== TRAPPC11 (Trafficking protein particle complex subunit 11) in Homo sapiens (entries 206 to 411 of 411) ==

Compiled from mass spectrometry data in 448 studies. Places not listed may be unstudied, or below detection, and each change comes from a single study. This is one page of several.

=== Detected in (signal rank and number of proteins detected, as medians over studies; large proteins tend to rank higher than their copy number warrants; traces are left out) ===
• OCI-Ly1 cells; rank 4100 of 7900 (1 study)
• A-498 cells; rank 4000 of 7400 (1 study)
• ovarian tumor; rank 4400 of 8900 (1 study)
• SaOS-2 cells; rank 3900 of 7000 (1 study)
• LP-1 cells; rank 4200 of 8100 (1 study)
• EOL-1 cells; rank 3500 of 5900 (1 study)
• SK-MEL-28 cells; rank 4800 of 11000 (1 study)
• GAMG cells; rank 3900 of 7000 (2 studies, 3300 to 4500)
• liver; rank 3400 of 5300 (5 studies, 2700 to 3700)
• iPSC-derived cortical neurons; rank 3200 of 4600 (1 study)
• bone marrow mesenchymal stromal cells; rank 3500 of 5800 (1 study)
• patient-derived tumoroids; rank 3800 of 6600 (1 study)
• PC-3 cells; rank 3800 of 6500 (2 studies, 2300 to 5200)
• HFFF-TERT fibroblasts (Homo sapiens with human cytomegalovirus); rank 3500 of 5800 (1 study)
• kidney; rank 3700 of 6400 (1 study)
• GP2d cells; rank 3700 of 6200 (1 study)
• SH-SY5Y cells; rank 4200 of 8000 (10 studies, middle half 3600 to 4500)
• Flp-In T-REx 293 cells; rank 4300 of 8300 (1 study)
• MOLM-13 cells; rank 4100 of 7600 (2 studies, 3700 to 4500)
• A673 cells; rank 3800 of 6300 (1 study)
• HLE-B3 cells; rank 3200 of 4600 (1 study)
• cancer cell lines; rank 4000 of 6900 (2 studies, 3700 to 4200)
• 1BR3-hTERT cells; rank 4100 of 7400 (1 study)
• PANC-1 cells; rank 4200 of 7800 (3 studies, 3500 to 5400)
• iPSC-derived macrophages; rank 4000 of 7200 (2 studies, 2900 to 5200)
• HUVEC-CS cells; rank 3700 of 5900 (1 study)
• Kasumi-1 cells; rank 3400 of 5200 (2 studies, 2900 to 3900)
• BT-474 cells; rank 3700 of 6100 (3 studies, 1100 to 4700)
• left atrium; rank 3500 of 5300 (1 study)
• perirhinal cortex; rank 3400 of 4900 (1 study)
• SIG-M5 cells; rank 3700 of 5800 (1 study)
• LS174T cells; rank 3700 of 6000 (1 study)
• hippocampus; rank 3500 of 5300 (1 study)
• A375 cells; rank 3800 of 6200 (7 studies, 3000 to 4800)
• trophectoderm-like cells; rank 4500 of 8600 (1 study)
• peripheral blood leukemia cells; rank 3600 of 5700 (2 studies, 3600 to 3700)
• jejunal enterocytes; rank 3800 of 6200 (1 study)
• SD-1 cells; rank 3700 of 5700 (1 study)
• cultured cancer cells; rank 4400 of 8300 (1 study)
• induced hepatocytes; rank 3700 of 5900 (1 study)
• A549-ACE2 cells (Homo sapiens with Severe acute respiratory syndrome coronavirus 2); rank 3900 of 6300 (1 study)
• HCCLM3 cells; rank 3700 of 5800 (1 study)
• myocardium; rank 3800 of 6000 (1 study)
• A431 cells; rank 4300 of 7900 (1 study)
• LM2 cells; rank 4200 of 7400 (1 study)
• PLB-985 cells; rank 3800 of 5900 (1 study)
• cardiac endothelial cells; rank 4500 of 8400 (1 study)
• stem cell-derived cerebral organoids; rank 3700 of 5600 (1 study)
• melanoma; rank 4200 of 7400 (2 studies, 3400 to 5100)
• NCI-H1975 cells; rank 4400 of 7900 (1 study)
• H460 cells; rank 4000 of 6500 (1 study)
• memory T cells; rank 3700 of 5500 (1 study)
• iPSC-derived retinal pigment epithelium; rank 4300 of 7600 (1 study)
• LNCaP cells; rank 4000 of 6600 (3 studies, 3900 to 4300)
• HUVEC; rank 4600 of 8500 (3 studies, 3400 to 5100)
• OCI-AML3 cells; rank 3900 of 6000 (1 study)
• telencephalic organoids; rank 3800 of 5900 (1 study)
• KG-1 cells; rank 3900 of 6000 (1 study)
• valve interstitial cells; rank 4300 of 7600 (1 study)
• Huh7 cells (Homo sapiens with Severe acute respiratory syndrome coronavirus 2); rank 4400 of 7600 (1 study)
• Panc 10.05 cells; rank 3700 of 5500 (1 study)
• AMO-1 cells; rank 3600 of 5300 (1 study)
• PSN1 cells; rank 4700 of 8900 (1 study)
• A549-ACE2 cells; rank 4000 of 6300 (1 study)
• MAST109 cells; rank 4700 of 8700 (1 study)
• pelvis bone marrow; rank 3700 of 5500 (1 study)
• A549 cells; rank 4400 of 7500 (14 studies, middle half 4000 to 4900)
• intestinal organoid monolayers (Homo sapiens with microbial community); rank 4000 of 6300 (1 study)
• OCI-AML5 cells; rank 3900 of 5900 (1 study)
• PL-21 cells; rank 3800 of 5700 (1 study)
• NCI-H292 cells; rank 3900 of 6000 (1 study)
• tumor; rank 4000 of 6200 (1 study)
• aortic endothelial cells; rank 4700 of 8600 (1 study)
• peripheral blood AML blasts; rank 3800 of 5500 (1 study)
• anterior lens capsule; rank 3800 of 5500 (1 study)
• iPSC-derived endothelial cells; rank 4200 of 6700 (1 study)
• medulloblastoma tumor; rank 4700 of 8300 (1 study)
• Mast97 cells; rank 4800 of 8700 (1 study)
• Calu-3 cells (Homo sapiens with Severe acute respiratory syndrome coronavirus 2); rank 4400 of 7400 (3 studies, 3800 to 5200)
• SKOV3-IP1 cells; rank 4100 of 6300 (1 study)
• kidney tubulointerstitium; rank 4300 of 6800 (1 study)
• U2OS cells; rank 4400 of 7400 (7 studies, 1800 to 5700)
• pericytes (Homo sapiens with Human immunodeficiency virus 1 with Severe acute respiratory syndrome coronavirus 2); rank 4200 of 6500 (1 study)
• prostate cancer cells; rank 5100 of 9600 (1 study)
• WM239A cells; rank 4400 of 7200 (1 study)
• liver endothelial cells; rank 4800 of 8400 (1 study)
• MCF10A cells; rank 4400 of 7300 (4 studies, 1400 to 5300)
• KCNR cells; rank 4900 of 8700 (1 study)
• SEM cells; rank 4700 of 8100 (1 study)
• Caco-2 cells; rank 4400 of 7100 (2 studies, 4100 to 4600)
• head and neck squamous cell carcinoma tumor; rank 5000 of 9200 (1 study)
• 1321N1 cells; rank 5400 of 11000 (1 study)
• endothelial colony forming cells; rank 4800 of 8300 (1 study)
• CD8+ CAR-T cells; rank 4200 of 6400 (1 study)
• enteroids; rank 4200 of 6300 (1 study)
• HEL92.1.7 cells; rank 4000 of 5800 (1 study)
• BLM cells; rank 4600 of 7700 (1 study)
• BE(2)-C cells; rank 4500 of 7400 (1 study)
• SK-MEL-147 cells; rank 4700 of 8000 (1 study)
• Huh7 cells; rank 4800 of 8200 (3 studies, 4400 to 5700)
• pericytes (Homo sapiens with Severe acute respiratory syndrome coronavirus 2); rank 4300 of 6500 (1 study)
• UT-7 cells; rank 4000 of 5900 (1 study)
• LPS141 cells; rank 4300 of 6600 (1 study)
• A2780 cells; rank 4600 of 7600 (2 studies, 4300 to 4900)
• medulloblastoma; rank 4600 of 7700 (2 studies, 4600 to 4700)
• MOLT-4 cells; rank 4200 of 6100 (1 study)
• H1299 cells; rank 4600 of 7500 (2 studies, 4400 to 4800)
• blood outgrowth endothelial cells; rank 4800 of 8300 (1 study)
• HepG2 cells; rank 4800 of 8200 (8 studies, middle half 4100 to 5300)
• iPSC-derived cardiac cells; rank 4400 of 6800 (1 study)
• lung; rank 5300 of 9800 (2 studies, 5100 to 5500)
• brain endothelial cells; rank 4900 of 8500 (1 study)
• jejunal mucosa; rank 4300 of 6400 (1 study)
• KYSE-270 cells; rank 4900 of 8300 (1 study)
• DLD-1 cells; rank 5100 of 8900 (3 studies, 4400 to 5600)
• lung endothelial cells; rank 5000 of 8500 (1 study)
• LX-2 cells; rank 4600 of 7300 (2 studies, 4300 to 4900)
• EBC-1 cells; rank 4500 of 7100 (1 study)
• BJ-5ta cells; rank 4400 of 6400 (1 study)
• MDA-MB-468 cells; rank 4500 of 6700 (3 studies, 1400 to 5100)
• kidney cortex; rank 4300 of 6200 (1 study)
• EA.hy926 cells; rank 4900 of 7900 (2 studies, 4400 to 5400)
• leukemic stem/progenitor cells; rank 4900 of 7800 (1 study)
• H441 cells; rank 4800 of 7700 (2 studies, 4800 to 4900)
• choroid plexus organoids; rank 4400 of 6300 (1 study)
• OV81.2 cells; rank 4700 of 7200 (1 study)
• cholangiocytes; rank 4800 of 7500 (1 study)
• LS1034 cells; rank 4900 of 7900 (1 study)
• pancreatic neuroendocrine neoplasm; rank 4700 of 7000 (1 study)
• SW1463 cells; rank 5200 of 8600 (1 study)
• colorectal tumor; rank 5000 of 8000 (2 studies, 3600 to 6500)
• kidney endothelial cells; rank 5200 of 8500 (1 study)
• Calu-3 cells; rank 4800 of 7400 (2 studies, 4600 to 5100)
• Caco-2 cells (Homo sapiens with Severe acute respiratory syndrome coronavirus 2); rank 4800 of 7400 (1 study)
• OVCAR-3 cells; rank 5300 of 8700 (2 studies, 5100 to 5500)
• breast tumor; rank 4700 of 6700 (1 study)
• KM12SM cells; rank 4700 of 6700 (1 study)
• HT-29 cells; rank 5500 of 9100 (3 studies, 3800 to 5500)
• HMC3 cells; rank 5200 of 8200 (1 study)
• pancreatic islets; rank 4800 of 6900 (1 study)
• mobilized peripheral blood CD34+ cells; rank 5300 of 8300 (1 study)
• NCI-H2030 cells; rank 5200 of 7900 (1 study)
• HaCaT cells; rank 5300 of 8400 (3 studies, 3400 to 6200)
• SW620 cells; rank 5300 of 7900 (1 study)
• IMR-90 cells; rank 5200 of 7500 (1 study)
• SW480 cells; rank 5400 of 7900 (1 study)

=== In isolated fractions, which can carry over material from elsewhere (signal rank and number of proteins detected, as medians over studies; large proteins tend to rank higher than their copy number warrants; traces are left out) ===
• MDA-MB-231 cells, mitochondria; rank 200 of 2100 (1 study)
• T47D cells, mitochondria; rank 240 of 2100 (1 study)
• MCF-12F cells, mitochondria; rank 290 of 2100 (1 study)
• fibroblasts, organelles; rank 1000 of 6700 (1 study)
• fibroblasts, organelles (Homo sapiens with Murine respirovirus); rank 1200 of 6700 (1 study)
• angular gyrus, sarkosyl-insoluble fraction; rank 1300 of 7500 (1 study)
• retinal pigment epithelium, mitochondria-enriched fraction; rank 1000 of 4100 (1 study)
• fibroblasts, cytosol (Homo sapiens with Murine respirovirus); rank 1400 of 5900 (1 study)
• fibroblasts, cytosol; rank 1500 of 6100 (1 study)
• metastatic melanoma tissue, extracellular vesicles; rank 1500 of 6000 (1 study)

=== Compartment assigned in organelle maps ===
• cytosol, including cytoskeleton (UniProt gives Golgi); HCC827 cells
• cytosol (UniProt gives Golgi); NCI-H2009 cells
• high-density nucleosol, including ribosome (UniProt gives Golgi); MCF7 cells
• endoplasmic reticulum/sarcoplasmic reticulum (UniProt gives Golgi); iPSC-CMs

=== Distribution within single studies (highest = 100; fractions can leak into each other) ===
• SKM-1 cells 100, ML-2 cells 85, MM1 cells 83, RS4;11 cells 78, down to U-937 cells 40
• TT cells 100, COR-L24 cells 82, KYSE-270 cells 40, SU.86.86 cells 14
• HLF cells 100, HuH-1 cells 88, PH5CH hepatocytes 87, HLE cells 75, down to SNU-182 cells 38
• Jurkat cells 100, K562 cells 94, SK-MEL-2 cells 83, LPS141 cells 67, down to NCI-H2030 cells 39
• AsPC-1 cells 100, HPAC cells 87, PANC-1 cells 85, MIA PaCa-2 cells 78, down to SW1990 cells 21
• fractions of neural stem cells: cytosol 100, whole 86, nucleus 25
• fractions of MDA-MB-231 cells: small extracellular vesicles 100, motile vesicles 81, blebbisomes 58, large extracellular vesicles 29

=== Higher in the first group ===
• human 22Rv1 prostate cancer cells vs human RWPE-1 benign prostate epithelial cells; 22Rv1 prostate cancer cells vs benign RWPE-1 cells, both in MEM: 2.5x (n=3)
• human neocortex-derived neuroepithelial stem cell cultures; 120 days of differentiation vs undifferentiated stem cells: 2x (n=2)
• human hTERT RPE-1 retinal pigment epithelial cells; ionizing radiation-induced senescence vs proliferating cells: 1.7x (n=4)
• human iPSC-derived cells carrying doxycycline-inducible NGN2, cultured feeder-free; day 7 of neuronal induction vs undifferentiated iPSCs: 1.6x (n=3)
• human iPSC-derived cells carrying doxycycline-inducible NGN2, cultured feeder-free; day 14 of neuronal induction vs undifferentiated iPSCs: 1.8x (n=3)
• human LNCaP prostate cancer cells vs human RWPE-1 benign prostate epithelial cells; LNCaP prostate cancer cells vs benign RWPE-1 cells, both in MEM: 1.8x (n=3)
• human MDA-MB-231 breast cancer cells; palbociclib (7 days) vs DMSO, in serum-containing medium: 1.5x (n=2)
• human ReNcell neural stem cells differentiated into neurons; day 8 vs day 0 of neuronal induction, 2D culture: 1.3x (n=2)
• human ReNcell neural stem cells differentiated into neurons; day 8 vs day 0 of neuronal induction, 3D culture: 1.4x (n=2)
• human ReNcell neural stem cells differentiated into neurons; day 18 vs day 0 of neuronal induction, 3D culture: 1.6x (n=2)
• human SH-SY5Y neuroblastoma cells; retinoic acid in 10% FBS for 6 days vs undifferentiated: 1.5x (n=3)
• human SH-SY5Y neuroblastoma cells; retinoic acid in 3% FBS for 6 days vs undifferentiated: 1.6x (n=3)

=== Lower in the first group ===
• primary B cells isolated from human peripheral blood and cultured; EBV infection (4 days) vs uninfected: 1.4x (n=3)
• primary B cells isolated from human peripheral blood and cultured; EBV infection (7 days) vs uninfected: 1.4x (n=3)
• primary B cells isolated from human peripheral blood and cultured; EBV infection (14 days) vs uninfected: 1.3x (n=3)
• primary B cells isolated from human peripheral blood and cultured; EBV infection (28 days) vs uninfected: 1.3x (n=3)
• patient-derived GNS166 glioma stem cells cultured as adherent neural stem cell cultures; 5 µM FRB44 vs untreated: 1.6x (n=4)
• human HEK293 Flp-In T-REx cells; ATP5MG-tFT expression vs no fusion protein: quantified only in no fusion (n=4)
• human HEK293 Flp-In T-REx cells; ATP5MG-tFT vs ILE-Deg-tFT expression: quantified only in ILE-Deg-tFT (n=4)
• human HEK293T cells; chronic heat stress 39 °C for 1 day vs 37 °C, wild type: 1.6x (n=3)
• H9 human embryonic stem cells differentiating into induced neurons by NGN2 induction; day 4 vs day 0 of neuronal differentiation: 1.3x (n=2)
• H9 human embryonic stem cells differentiating into induced neurons by NGN2 induction; day 6 vs day 0 of neuronal differentiation: 1.4x (n=2)
• human Ff-I01 iPSCs differentiated into hepatocyte-like cells in 2D culture; day 7 of differentiation vs day 0 iPSCs: 1.6x (n=3)
• human Ff-I01 iPSCs differentiated into hepatocyte-like cells in 2D culture; day 9 of differentiation vs day 0 iPSCs: 1.6x (n=3)
• human Ff-I01 iPSCs differentiated into hepatocyte-like cells in 2D culture; day 11 of differentiation vs day 0 iPSCs: 1.5x (n=3)
• human Ff-I01 iPSCs differentiated into hepatocyte-like cells in 2D culture; day 13 of differentiation vs day 0 iPSCs: 1.5x (n=3)
• human Ff-I01 iPSCs differentiated into hepatocyte-like cells in 2D culture; day 17 of differentiation vs day 0 iPSCs: 1.7x (n=2)
• tissue-engineered human veins; reconditioning with whole blood vs decellularized: 1.5x (n=15)

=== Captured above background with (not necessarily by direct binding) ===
• streptavidin pull-downs from human 16HBE bronchial epithelial cells; CAR-BirA BioID vs control construct: quantified only in CAR-BirA (n=4)
• antibody-guided proximity-labeling pull-downs from human HEK293T cells; anti-TOMM20 antibody vs control IgG: 9.4x (n=3)
• RNA-binding protein pull-downs from human Jurkat T cells co-incubated with EVs from RBE cells; EV RNA-tagged pull-down vs control, 1 h co-incubation: quantified only in EV RNA 1 h (n=3)
• RNA-binding protein pull-downs from human Jurkat T cells co-incubated with EVs from RBE cells; EV RNA-tagged pull-down vs control, 5 h co-incubation: quantified only in EV RNA 5 h (n=3)

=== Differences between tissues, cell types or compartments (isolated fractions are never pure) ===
• Homo sapiens; cancer-associated fibroblasts vs cancer cell lines: 3.8x higher (n=3)
• Homo sapiens CD4+ T cells; nucleus vs cytosol, resting cells: 3.4x lower (n=3)
• Homo sapiens CD4+ T cells; membrane/organelle fraction vs cytosol, resting cells: 2.5x lower (n=3)
• human neural stem cells; nucleus vs whole cell input: 3.3x lower (n=4)
• human neural stem cells; nucleus vs cytosol: 4.1x lower (n=4)

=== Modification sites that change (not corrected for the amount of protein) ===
• S71 phosphorylation (Q7Z392): human RPE-1 retinal pigment epithelial cells; DYRK1A(WT)-SFB overexpression vs parental: 1.9x higher (n=4)
• S71 phosphorylation (Q7Z392): human RPE-1 retinal pigment epithelial cells; kinase-dead DYRK1A(K188R)-SFB vs wild-type DYRK1A-SFB overexpression: 1.5x lower (n=4)